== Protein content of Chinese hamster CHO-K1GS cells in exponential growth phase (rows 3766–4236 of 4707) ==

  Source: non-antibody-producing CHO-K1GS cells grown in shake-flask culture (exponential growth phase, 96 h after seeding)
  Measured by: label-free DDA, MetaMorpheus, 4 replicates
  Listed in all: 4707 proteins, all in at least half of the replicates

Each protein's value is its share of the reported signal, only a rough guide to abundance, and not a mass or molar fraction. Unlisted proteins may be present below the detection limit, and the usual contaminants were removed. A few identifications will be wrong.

rank	gene	protein	amount (ppm)
3766	I79_011929	GA-binding protein alpha chain	16
3767	I79_025694	Derlin-1	16
3768	I79_006361	Cytochrome c oxidase assembly protein COX20, mitochondrial	16
3769	I79_011379	Neurocalcin-delta	16
3770	I79_011096	Transforming acidic coiled-coil-containing protein 3	16
3771	Cetn3	Centrin-3	16
3772	I79_003805	Vam6/Vps39-like protein	16
3773	Chrac1	Chromatin accessibility complex protein 1	16
3774	Eef1aknmt	EEF1A lysine and N-terminal methyltransferase	16
3775	I79_000359	RING1 and YY1-binding protein	16
3776	I79_002307	ATP-binding cassette sub-family B member 10, mitochondrial	16
3777	I79_011812	A-kinase anchor protein 8-like	16
3778	I79_002464	Cell division protein kinase 6	16
3779	I79_019890	Sorting nexin-6	16
3780	I79_010355	Ubiquitin carboxyl-terminal hydrolase	16
3781	Rabggta	Geranylgeranyl transferase type-2 subunit alpha	16
3782	I79_002458	GATA zinc finger domain-containing protein 1	16
3783	I79_004319	Interleukin-13	16
3784	Mgme1	Mitochondrial genome maintenance exonuclease 1	16
3785	I79_008921	GPI ethanolamine phosphate transferase 2	16
3786	Tmem126b	Complex I assembly factor TMEM126B, mitochondrial	16
3787	Tmem263	Transmembrane protein 263	16
3788	Eef1a2	Elongation factor 1-alpha	16
3789	I79_006537	Nuclear fragile X mental retardation-interacting protein 1	16
3790	Rnaseh2a	Ribonuclease	16
3791	I79_023778	Ubiquitin domain-containing protein UBFD1	16
3792	I79_021309	Elongation factor 1-alpha 1	16
3793	I79_004581	Histone-lysine N-methyltransferase SETDB1	16
3794	Nfya	Nuclear transcription factor Y subunit	16
3795	Asns	Asparagine synthetase [glutamine-hydrolyzing]	16
3796	I79_002562	Transmembrane protein 214	16
3797	I79_001520	Mitoferrin-1	16
3798	Glce	heparosan-N-sulfate-glucuronate 5-epimerase	16
3799	I79_017663	Protein NipSnap-like 2	16
3800	I79_017848	CCR4-NOT transcription complex subunit 3	16
3801	Arfgap3	ADP-ribosylation factor GTPase-activating protein 3	16
3802	I79_012560	Glucosamine--fructose-6-phosphate aminotransferase [isomerizing] 2	16
3803	I79_021196	Vacuolar protein sorting-associated protein 37B	16
3804	Aph1a	Gamma-secretase subunit APH-1	16
3805	I79_024032	Phosphomannomutase	16
3806	I79_008790	Smad nuclear-interacting protein 1	16
3807	I79_019705	Anaphase-promoting complex subunit 4	16
3808	I79_001896	Protein KTI12 homolog	16
3809	Pgm3	Phosphoacetylglucosamine mutase	16
3810	Cdca2	Cell division cycle-associated protein 2	16
3811	I79_014549	non-specific serine/threonine protein kinase	16
3812	Med19	Mediator of RNA polymerase II transcription subunit 19	15
3813	I79_020354	Helicase SRCAP	15
3814	Kdm1b	Lysine demethylase 1B	15
3815	Mib2	RING-type E3 ubiquitin transferase	15
3816	I79_014676	Signal recognition particle 19 kDa protein	15
3817	I79_024607	Mitoguardin 2	15
3818	Calcoco2	Calcium-binding and coiled-coil domain-containing protein 2	15
3819	I79_001709	ATP synthase mitochondrial F1 complex assembly factor 2	15
3820	I79_006148	3-methyl-2-oxobutanoate dehydrogenase (2-methylpropanoyl-transferring)	15
3821	Abcb8	Mitochondrial potassium channel ATP-binding subunit	15
3822	I79_002273	Interferon regulatory factor 2-binding protein 2	15
3823	I79_008140	DNA polymerase epsilon catalytic subunit	15
3824	I79_023810	DENN domain-containing protein 4C	15
3825	Ubiad1	UbiA prenyltransferase domain-containing protein 1	15
3826	I79_025915	Protein FAM49B	15
3827	Slc25a35	Solute carrier family 25 member 35	15
3828	Slc38a7	Sodium-coupled neutral amino acid transporter 7	15
3829	I79_016552	Myosin regulatory light polypeptide 9	15
3830	I79_022500	Zinc finger CCHC-type and RNA-binding motif-containing protein 1	15
3831	I79_001790	Putative 2-oxoglutarate dehydrogenase E1 component DHKTD1, mitochondrial	15
3832	I79_019556	HBS1-like protein	15
3833	I79_013592	Heterogeneous nuclear ribonucleoprotein M	15
3834	I79_004754	Uncharacterized protein KIAA0528	15
3835	I79_018102	Thrombomodulin	15
3836	Supt4h1	Transcription elongation factor SPT4	15
3837	Panx1	Pannexin	15
3838	I79_002523	Cell division cycle 2-like protein kinase 6	15
3839	I79_015117	Transmembrane glycoprotein NMB	15
3840	Ube2j2	E2 ubiquitin-conjugating enzyme	15
3841	I79_017317	Tetratricopeptide repeat protein 5	15
3842	I79_000223	N-acetylgalactosamine-6-sulfatase	15
3843	I79_020083	60S ribosomal protein L22-like 1	15
3844	I79_024377	Collagen alpha-2(V) chain	15
3845	I79_021907	Transcription factor MafF	15
3846	I79_004313	Vacuolar protein sorting-associated protein 33A	15
3847	H671_4g12118	Ras-related protein Rab-3	15
3848	I79_007972	E3 ubiquitin-protein ligase TRAF7	15
3849	I79_012538	Bcl10-interacting CARD protein	15
3850	Lrrc40	Leucine rich repeat containing 40	15
3851	I79_021005	Putative ATP-dependent RNA helicase DDX20	15
3852	I79_005169	Solute carrier family 35 member E1	15
3853	I79_019943	GTPase-activating protein and VPS9 domain-containing protein 1	15
3854	I79_008704	Histone H1t	15
3855	I79_008132	E1A-binding protein p400	15
3856	Mtg2	GTP-binding protein 5	15
3857	G6pc3	Glucose-6-phosphatase	15
3858	Arfip2	ADP ribosylation factor interacting protein 2	15
3859	I79_005364	Pleckstrin-likey domain-containing family G member 3	15
3860	I79_026082	ATP-dependent RNA helicase DHX8	15
3861	I79_005306	Rootletin	15
3862	I79_000226	Protein FAM38A	15
3863	Prkacb	cAMP-dependent protein kinase	14
3864	I79_016988	Ceruloplasmin	14
3865	I79_016855	Peptidyl-prolyl cis-trans isomerase	14
3866	I79_001737	Phosphoribosyl pyrophosphate synthase-associated protein 2	14
3867	I79_009474	Protein FAM114A2	14
3868	I79_019298	TBC1 domain family member 17	14
3869	I79_009147	Lysine-specific demethylase	14
3870	Dcaf8	DDB1 and CUL4 associated factor 8	14
3871	I79_024652	Mitoguardin 2	14
3872	Shc1	SHC-transforming protein 1	14
3873	I79_010910	Neurabin-2	14
3874	I79_012310	Uncharacterized protein C14orf43	14
3875	Exoc1	Exocyst complex component 1	14
3876	Myo19	Myosin-XIX	14
3877	I79_012493	AP-3 complex subunit sigma-1	14
3878	C1H6orf89	Bombesin receptor-activated protein C6orf89 homolog isoform X3	14
3879	I79_025399	alpha-1,2-Mannosidase	14
3880	I79_020215	Actin-related protein 10	14
3881	Ppp1r3f	Protein phosphatase 1 regulatory subunit 3F	14
3882	Akr1e2	1,5-anhydro-D-fructose reductase	14
3883	I79_022022	Mediator of RNA polymerase II transcription subunit 23	14
3884	Sec22a	SEC22 homolog A, vesicle trafficking protein	14
3885	I79_020502	Ubiquitin conjugation factor E4	14
3886	Nfib	Nuclear factor 1	14
3887	I79_023244	Bloom syndrome protein-like	14
3888	LOC100774159	Keratin, type II cytoskeletal 8	14
3889	I79_017733	3-phosphoinositide-dependent protein kinase 1	14
3890	Frs2	Fibroblast growth factor receptor substrate 2	14
3891	Nosip	Nitric oxide synthase-interacting protein	14
3892	I79_001484	65 kDa Yes-associated protein	14
3893	Aasdhppt	L-aminoadipate-semialdehyde dehydrogenase-phosphopantetheinyl transferase	14
3894	I79_024581	Exocyst complex component 3	14
3895	Ncdn	Neurochondrin	14
3896	Clp1	Polyribonucleotide 5'-hydroxyl-kinase Clp1	14
3897	I79_023513	Phosphomannomutase	14
3898	I79_017382	CTP synthase 2	14
3899	Mpp5	Protein PALS1	14
3900	I79_010901	histone acetyltransferase	14
3901	Slc9a9	Sodium/hydrogen exchanger	14
3902	I79_008377	MHC class II regulatory factor RFX1	14
3903	I79_000649	Zinc finger protein 148	14
3904	I79_010677	Origin recognition complex subunit 3	14
3905	I79_012879	S-adenosylmethionine synthase	14
3906	Itm2b	Integral membrane protein 2	14
3907	I79_000406	Glypican-6	14
3908	Tfe3	Transcription factor E3	14
3909	I79_004088	Beta-centractin	14
3910	I79_005151	BRISC and BRCA1-A complex member 1	14
3911	I79_022708	Protein FAM40A	14
3912	I79_014006	L-lactate dehydrogenase A chain	14
3913	Qrich1	Glutamine rich 1	14
3914	I79_022180	Transmembrane protein 2	14
3915	I79_019294	Mediator of RNA polymerase II transcription subunit 25	14
3916	Tut1	Speckle targeted PIP5K1A-regulated poly(A) polymerase	14
3917	Fibp	Acidic fibroblast growth factor intracellular-binding protein	13
3918	I79_010386	Selenocysteine-specific elongation factor	13
3919	I79_018938	Hexosyltransferase	13
3920	I79_019966	Transmembrane protein 222	13
3921	I79_003977	E2 ubiquitin-conjugating enzyme	13
3922	I79_011713	Signal transducer and activator of transcription	13
3923	Nfatc2ip	NFATC2-interacting protein	13
3924	I79_024504	PTB domain-containing engulfment adapter protein 1	13
3925	I79_016448	Heat shock 70 kDa protein 1-like	13
3926	Lsm1	U6 snRNA-associated Sm-like protein LSm1	13
3927	I79_000047	Protein enabled-like	13
3928	I79_025688	Protein LSM14-like B	13
3929	I79_019240	Death domain-associated protein 6	13
3930	I79_002715	Aurora kinase	13
3931	I79_007220	NudC domain-containing protein 2	13
3932	Ccnh	Cyclin-H	13
3933	I79_000401	Integral membrane protein GPR180	13
3934	Slc39a11	Zinc transporter ZIP11	13
3935	I79_014893	Down syndrome critical region protein 3-like	13
3936	B4GALT3	Beta-1,4-galactosyltransferase 3	13
3937	I79_013598	Disintegrin and metalloproteinase domain-containing protein 22	13
3938	Elp5	Elongator complex protein 5	13
3939	Tmc6	Transmembrane channel-like protein	13
3940	I79_004956	RNA-binding motif protein, X-linked 2	13
3941	I79_009781	Pre-mRNA-splicing regulator WTAP	13
3942	I79_006192	RING finger protein 113A	13
3943	I79_017219	Translocating chain-associated membrane protein	13
3944	I79_002172	Coiled-coil-helix-coiled-coil-helix domain-containing protein 1	13
3945	I79_008420	Apoptosis regulator Bcl-2	13
3946	I79_005404	Casein kinase I isoform gamma-1	13
3947	I79_023295	Eukaryotic elongation factor 2 kinase	13
3948	I79_012053	General transcription factor 3C polypeptide 6	13
3949	Slc35f6	Solute carrier family 35 member F6	13
3950	I79_025778	Plexin-B2	13
3951	I79_014733	G patch domain-containing protein 11	13
3952	I79_018154	T-box transcription factor TBX10	13
3953	I79_019618	Dehydrogenase/reductase SDR family member 13	13
3954	Orc5	Origin recognition complex subunit 5	13
3955	Nf2	Merlin	13
3956	I79_025400	Anoctamin	13
3957	I79_000052	F-box only protein 28	13
3958	Wipf1	WAS/WASL-interacting protein family member 1	13
3959	I79_004482	Protein GPR89	13
3960	I79_007433	Glycogen synthase kinase-3 beta	13
3961	Tfap4	Transcription factor AP-4	13
3962	I79_006698	Zinc finger MYM-type protein 2	13
3963	I79_012407	Ras-related protein Rab-4B	13
3964	Psmb9	Proteasome subunit beta	13
3965	I79_002549	Ethanolaminephosphotransferase 1	13
3966	Cept1	Choline/ethanolaminephosphotransferase 1	13
3967	CUNH9orf78	Telomere length and silencing protein 1 homolog isoform X2	13
3968	I79_007798	Tetratricopeptide repeat protein 7B	13
3969	I79_010000	DNA-directed RNA polymerase subunit	13
3970	I79_011203	Partitioning defective 3-like	13
3971	Igfbp4	Insulin-like growth factor-binding protein 4	12
3972	I79_007832	Vezatin	12
3973	I79_018468	Synaptotagmin-3	12
3974	I79_014177	PH-interacting protein	12
3975	Ppp2r5e	Serine/threonine-protein phosphatase 2A 56 kDa regulatory subunit	12
3976	I79_014646	60 kDa SS-A/Ro ribonucleoprotein	12
3977	Itpa	Inosine triphosphate pyrophosphatase	12
3978	Tbc1d13	TBC1 domain family member 13	12
3979	I79_023682	Cornifin-A	12
3980	I79_010190	Plakophilin-4	12
3981	I79_014215	Homocysteine-responsive endoplasmic reticulum-resident ubiquitin-like domain member 2 protein	12
3982	Xpc	DNA repair protein complementing XP-C cells isoform X1	12
3983	I79_014292	Mothers against decapentaplegic-like 4	12
3984	I79_004658	Serine/threonine-protein phosphatase 2A 56 kDa regulatory subunit gamma isoform	12
3985	Prune1	Exopolyphosphatase PRUNE1 isoform X1	12
3986	I79_014595	Lysosomal Pro-X carboxypeptidase	12
3987	I79_021824	Atlastin-1	12
3988	Nhlrc3	NHL repeat containing 3	12
3989	I79_009088	Transmembrane protein 189	12
3990	Usp6nl	USP6 N-terminal like	12
3991	I79_016597	Krueppel-like factor 10	12
3992	I79_019659	AT-rich interactive domain-containing protein 2	12
3993	Tmem101	Transmembrane protein 101	12
3994	I79_008205	NADH dehydrogenase [ubiquinone] 1 alpha subcomplex subunit 11	12
3995	I79_000357	UDP-D-xylose:beta-D-glucoside alpha-1,3-D-xylosyltransferase	12
3996	I79_002028	Huntingtin protein	12
3997	Ubxn8	UBX domain protein 8	12
3998	I79_016775	Protein WWC3	12
3999	I79_010399	Ras-related protein Rab-43	12
4000	I79_019597	Lysyl oxidase homolog	12
4001	I79_017558	Transmembrane protein 68	12
4002	Hras	small monomeric GTPase	12
4003	I79_005808	CKLF-like MARVEL transmembrane domain-containing protein 3	12
4004	I79_008045	Ras-related protein Rab-13	12
4005	Ifrd1	Interferon-related developmental regulator 1	12
4006	Wdr70	WD repeat-containing protein 70	12
4007	I79_008917	Metal-response element-binding transcription factor 2	12
4008	Naa40	N-alpha-acetyltransferase 40	12
4009	Polr3d	DNA-directed RNA polymerase III subunit RPC4	12
4010	I79_021813	Signal-induced proliferation-associated protein 1	12
4011	I79_018884	Killer cell lectin-like receptor 2	12
4012	I79_019500	Collagen alpha-1(IV) chain	12
4013	Senp3	SUMO specific peptidase 3	12
4014	I79_000341	Membrane-associated guanylate kinase, WW and PDZ domain-containing protein 1	12
4015	I79_021204	Mannosyltransferase	12
4016	I79_003608	COMM domain-containing protein 4	12
4017	I79_010622	Leucine-rich repeat-containing protein 1	12
4018	I79_024232	RNA 3'-terminal phosphate cyclase	12
4019	I79_025585	Pescadillo-like	12
4020	Dtd1	D-aminoacyl-tRNA deacylase	12
4021	I79_007502	Gamma-glutamyltransferase 7	11
4022	I79_009581	Rho guanine nucleotide exchange factor 11	11
4023	I79_019849	alanine transaminase	11
4024	I79_016963	Protocadherin-7	11
4025	I79_000090	palmitoyl-protein hydrolase	11
4026	I79_008009	Disintegrin and metalloproteinase domain-containing protein 15	11
4027	I79_017241	Phosphorylase b kinase regulatory subunit	11
4028	I79_007226	deoxyribose-phosphate aldolase	11
4029	I79_024904	Guanine nucleotide-binding protein G(q) subunit alpha	11
4030	I79_012179	PHD finger protein 3	11
4031	Ate1	Arginyl-tRNA--protein transferase 1	11
4032	I79_025282	sulfate adenylyltransferase	11
4033	I79_009034	Thioredoxin reductase 2, mitochondrial	11
4034	I79_022113	Tubulin beta chain	11
4035	I79_001608	Cell division cycle 2-like protein kinase 5	11
4036	I79_016114	Isochorismatase domain-containing protein 2A, mitochondrial	11
4037	I79_016763	Junction-mediating and-regulatory protein	11
4038	Cuta	CutA divalent cation tolerance homolog	11
4039	I79_002142	Thioredoxin domain-containing protein 11	11
4040	I79_001384	Tapasin-related protein	11
4041	I79_022083	Sp110 nuclear body protein	11
4042	I79_018797	Acyl-CoA:lysophosphatidylglycerol acyltransferase 1	11
4043	Nr2c1	Nuclear receptor subfamily 2 group C member 1	11
4044	Sgsh	N-sulfoglucosamine sulfohydrolase	11
4045	I79_015487	Elongation factor 1-alpha 1	11
4046	I79_004860	DNA helicase	11
4047	I79_008426	GPI ethanolamine phosphate transferase 1	11
4048	I79_019171	RING-type E3 ubiquitin transferase	11
4049	Tarbp2	RISC-loading complex subunit TARBP2	11
4050	I79_024514	Protein Noxp20	11
4051	Vps18	Vacuolar protein sorting-associated protein 18 homolog	11
4052	I79_007853	Transmembrane protein C20orf108-like	11
4053	I79_002365	Regulatory-associated protein of mTOR	11
4054	I79_001278	Cell division cycle-associated protein 7	11
4055	Mfsd5	Molybdate-anion transporter	11
4056	I79_022531	MAM domain-containing protein 2	11
4057	I79_005649	Protein phosphatase 1 regulatory subunit 21	11
4058	I79_023329	Syntaxin-5	11
4059	I79_006401	Protein FAM45	11
4060	I79_001058	Ring finger protein 135	11
4061	I79_003895	G protein-coupled receptor kinase	11
4062	I79_024789	Putative phospholipid-transporting ATPase IA	11
4063	H671_4g11862	DNA mismatch repair protein Mlh1	11
4064	I79_003968	Vascular endothelial zinc finger 1	11
4065	I79_002782	B-cell CLL/lymphoma 6 member B protein	11
4066	Hus1	Checkpoint protein	11
4067	I79_018821	Lethal(3)malignant brain tumor-like 3 protein	11
4068	I79_019845	Melanoma-associated antigen G1	11
4069	I79_015162	Protein FAM20B	11
4070	I79_010585	Splicing factor, arginine/serine-rich 18	11
4071	I79_012033	LanC-like protein 2	11
4072	I79_015597	Disco-interacting protein 2-like B	11
4073	I79_007159	RING-type E3 ubiquitin transferase	11
4074	Cdc42ep2	Cdc42 effector protein 2	11
4075	I79_017791	A-kinase anchor protein 9	11
4076	Cep97	Centrosomal protein 97	11
4077	I79_020940	Uncharacterized protein KIAA1109	10
4078	I79_014789	Niban-like protein 1	10
4079	Otud6b	ubiquitinyl hydrolase 1	10
4080	I79_010249	Transmembrane protein C9orf91-like	10
4081	Pola2	DNA polymerase alpha subunit B	10
4082	I79_019168	Peptidyl-cysteine S-nitrosylase GAPDH	10
4083	Znf687	Zinc finger protein 687	10
4084	I79_003134	Protein smoothened	10
4085	Exoc2	Exocyst complex component 2	10
4086	Cib1	Calcium and integrin-binding protein 1	10
4087	I79_007544	Histone-lysine N-methyltransferase SETD7	10
4088	I79_012753	uridine/cytidine kinase	10
4089	Thyn1	Thymocyte nuclear protein 1	10
4090	Naglu	Alpha-N-acetylglucosaminidase	10
4091	Cd109	CD109 antigen	10
4092	I79_001162	Required for meiotic nuclear division protein 1-like	10
4093	Ttc7a	Tetratricopeptide repeat domain 7A	10
4094	Trmt1	tRNA (guanine(26)-N(2))-dimethyltransferase	10
4095	LOC100750508	Cytochrome P450	10
4096	Sfmbt2	Scm like with four mbt domains 2	10
4097	Golga1	Golgin subfamily A member 1	10
4098	I79_001239	Low-density lipoprotein receptor-related protein 2	10
4099	I79_009910	Glycogen [starch] synthase	10
4100	Oard1	ADP-ribose glycohydrolase OARD1 isoform X2	10
4101	Hsdl1	Inactive hydroxysteroid dehydrogenase-like protein 1	10
4102	I79_016328	Serine/threonine-protein phosphatase 4 regulatory subunit 1	10
4103	I79_001017	CXXC motif containing zinc binding protein	10
4104	Ormdl2	ORM1-like protein	10
4105	Atf1	Activating transcription factor 1	10
4106	Pdcl	Phosducin like	10
4107	LOC100764354	Protein tyrosine phosphatase type IVA 1	10
4108	Chmp1a	Charged multivesicular body protein 1a	10
4109	Med28	Mediator of RNA polymerase II transcription subunit 28	10
4110	I79_018662	Myelin basic protein	9.9
4111	I79_008624	Protection of telomeres protein 1	9.9
4112	Mad2l1bp	MAD2L1-binding protein	9.9
4113	Osbpl2	Oxysterol-binding protein	9.9
4114	I79_017975	Deformed epidermal autoregulatory factor 1-like	9.8
4115	I79_007737	Heterogeneous nuclear ribonucleoprotein F	9.8
4116	Znf219	Zinc finger protein 219	9.8
4117	I79_025248	protein phosphatase methylesterase-1	9.7
4118	I79_025941	WASH complex subunit 5	9.7
4119	I79_025114	Amyloid beta A4 protein-binding family B member 1	9.7
4120	I79_002306	TAF5-like RNA polymerase II p300/CBP-associated factor-associated factor 65 kDa subunit 5L	9.7
4121	I79_007529	Cystine/glutamate transporter	9.7
4122	Mtfr2	Mitochondrial fission regulator	9.6
4123	Alg3	Dol-P-Man:Man(5)GlcNAc(2)-PP-Dol alpha-1,3-mannosyltransferase	9.6
4124	Xrn1	5'-3' exoribonuclease 1	9.6
4125	Gcc1	GRIP and coiled-coil domain containing 1	9.6
4126	Rhbdf1	Inactive rhomboid protein	9.6
4127	I79_009596	G patch domain-containing protein 4	9.6
4128	Osmr	Oncostatin M receptor	9.6
4129	I79_019652	Ras GTPase-activating protein 3	9.6
4130	Ppip5k2	Inositol hexakisphosphate and diphosphoinositol-pentakisphosphate kinase	9.6
4131	I79_023473	Calcium-binding protein 39	9.6
4132	I79_007680	SWI/SNF-related matrix-associated actin-dependent regulator of chromatin subfamily D member 3	9.6
4133	I79_011893	Spermatogenesis-associated protein 5-like protein 1	9.5
4134	Tex30	Testis-expressed protein 30	9.5
4135	I79_003843	Actin-related protein 2	9.5
4136	I79_015908	U5 small nuclear ribonucleoprotein TSSC4	9.5
4137	Pitpnm1	Membrane-associated phosphatidylinositol transfer protein 1	9.5
4138	I79_001870	Uncharacterized protein	9.5
4139	I79_018151	Protein unc-93-like B1	9.5
4140	Sap30	Histone deacetylase complex subunit SAP30	9.4
4141	Slc25a19	Mitochondrial thiamine pyrophosphate carrier	9.4
4142	I79_011684	Deoxynucleotidyltransferase terminal-interacting protein 1	9.4
4143	I79_023972	Beta-parvin	9.4
4144	QTRT2	Queuine tRNA-ribosyltransferase accessory subunit 2	9.4
4145	I79_021192	Density-regulated protein	9.3
4146	Ess2	Ess-2 splicing factor homolog	9.3
4147	I79_016752	Isoaspartyl peptidase/L-asparaginase	9.3
4148	I79_025182	GTP-binding protein GUF1-like	9.3
4149	I79_011413	Glutathione S-transferase kappa 1	9.2
4150	I79_011710	Potassium voltage-gated channel subfamily H member 4	9.2
4151	Abhd14a	Abhydrolase domain-containing protein 14A	9.2
4152	I79_017453	RNA-binding protein 7	9.2
4153	I79_001789	Regulator of nonsense transcripts 2	9.2
4154	I79_010972	5'-nucleotidase domain-containing protein 1	9.2
4155	I79_000817	GC-rich sequence DNA-binding factor-like	9.1
4156	Bola2b	BolA family member 2B	9.1
4157	I79_018536	ADP-ribosylation factor-binding protein GGA1	9.1
4158	I79_006998	Transmembrane protein 70, mitochondrial	9.1
4159	Actn3	Actinin alpha 3	9.1
4160	Rab11a	Ras-related protein Rab-11A	9.1
4161	Shoc2	Leucine-rich repeat protein SHOC-2	9.1
4162	I79_006606	Protein VPRBP	9.1
4163	Katna1	Katanin p60 ATPase-containing subunit A1	9.1
4164	Vps53	Vacuolar protein sorting-associated protein 53 homolog	9
4165	I79_018371	Myc-associated zinc finger protein	9
4166	I79_008257	Nucleosome assembly protein 1-like 1	9
4167	I79_007295	AP-1 complex subunit sigma-1A	9
4168	I79_005269	Zinc finger C3H1 domain-containing protein	9
4169	I79_011924	Phosphatidylinositol-4-phosphate 3-kinase C2 domain-containing alpha polypeptide	9
4170	I79_004153	Serine incorporator 2	9
4171	Snx16	Sorting nexin-16	8.9
4172	I79_016494	Serine/threonine-protein phosphatase 6 catalytic subunit	8.9
4173	Atg3	Ubiquitin-like-conjugating enzyme ATG3	8.9
4174	I79_008425	LisH domain and HEAT repeat-containing protein KIAA1468	8.9
4175	I79_014012	Cysteine and glycine-rich protein 2	8.8
4176	H671_4g11597	Cyclin-dependent kinase 2-associated protein 1	8.8
4177	I79_006349	protein-tyrosine-phosphatase	8.8
4178	Kdm2b	[histone H3]-dimethyl-L-lysine(36) demethylase	8.8
4179	Atf2	Cyclic AMP-dependent transcription factor ATF-2	8.8
4180	I79_005034	FAST kinase domain-containing protein 5	8.8
4181	Nme6	Nucleoside diphosphate kinase	8.8
4182	I79_011063	non-specific serine/threonine protein kinase	8.7
4183	I79_012424	Ryanodine receptor 2	8.7
4184	I79_008333	Protein Hook-like 2	8.7
4185	LOC100765686	Importin subunit alpha	8.7
4186	I79_023280	Glucoside xylosyltransferase 1	8.6
4187	I79_022612	Actin-related protein 2	8.6
4188	Ubxn6	UBX domain protein 6	8.6
4189	I79_012303	Acyl-coenzyme A thioesterase 1	8.6
4190	Hmgxb4	HMG domain-containing protein 4	8.6
4191	Flad1	FAD synthase	8.6
4192	I79_000853	Interleukin-1 receptor accessory protein	8.6
4193	I79_006875	Ganglioside-induced differentiation-associated protein 2	8.5
4194	H671_4g12804	Claudin domain-containing protein 1	8.5
4195	Nabp2	SOSS complex subunit B1	8.5
4196	I79_020912	Putative asparaginyl-tRNA synthetase, mitochondrial	8.5
4197	Bsdc1	BSD domain containing 1	8.5
4198	Zmynd11	Zinc finger MYND domain-containing protein 11	8.5
4199	I79_017240	T-cell immunomodulatory protein	8.5
4200	Rilpl2	RILP-like protein 2	8.5
4201	I79_018625	Prefoldin subunit 1	8.5
4202	I79_024031	Cytochrome P450 2D10	8.5
4203	I79_010598	Ena/VASP-like protein	8.4
4204	I79_009416	Serine-protein kinase ATM	8.4
4205	I79_010300	Protein kinase C iota type	8.4
4206	Pwwp3a	Mutated melanoma-associated antigen 1	8.4
4207	I79_009462	Poly(A) RNA polymerase, mitochondrial	8.4
4208	Polr3c	DNA-directed RNA polymerase III subunit RPC3	8.4
4209	I79_007353	Putative E3 ubiquitin-protein ligase HERC4	8.4
4210	I79_015389	Integral membrane protein GPR177	8.4
4211	I79_010773	Protein Smaug-like 2	8.4
4212	I79_024438	Glutathione-dependent dehydroascorbate reductase	8.4
4213	I79_013222	Xin actin-binding repeat-containing protein 1	8.4
4214	I79_009894	Zinc finger CCCH-type with G patch domain-containing protein	8.3
4215	Letmd1	LETM1 domain containing 1	8.3
4216	I79_008236	Stromal membrane-associated protein 2	8.3
4217	Tlcd1	TLC domain containing 1	8.2
4218	I79_001686	Protein tweety homolog	8.2
4219	I79_003441	Phosphate transporter	8.2
4220	I79_005452	Ganglioside GM2 activator	8.2
4221	I79_023081	Fructose-bisphosphate aldolase	8.2
4222	I79_004970	Inositol polyphosphate 5-phosphatase OCRL-1	8.2
4223	I79_024089	Lysophosphatidylcholine acyltransferase 1	8.2
4224	H671_3g11288	Tumor necrosis factor receptor type 1-associated DEATH domain protein	8.2
4225	I79_007507	alpha-1,2-Mannosidase	8.1
4226	I79_007110	INO80 complex subunit C protein	8.1
4227	I79_019490	Zinc finger MYM-type protein 3	8.1
4228	I79_012434	TATA-box-binding protein	8
4229	Rnaseh2c	Ribonuclease H2 subunit C	8
4230	I79_013606	Multidrug resistance protein 3	8
4231	I79_012156	Alba-like protein C9orf23-like	8
4232	Znrd1	DNA-directed RNA polymerase subunit	8
4233	H671_1g1219	Ragulator complex protein LAMTOR5	8
4234	Cabin1	Calcineurin binding protein 1	8
4235	I79_019617	PHD finger protein 12	8
4236	Extl3	Exostosin like glycosyltransferase 3	8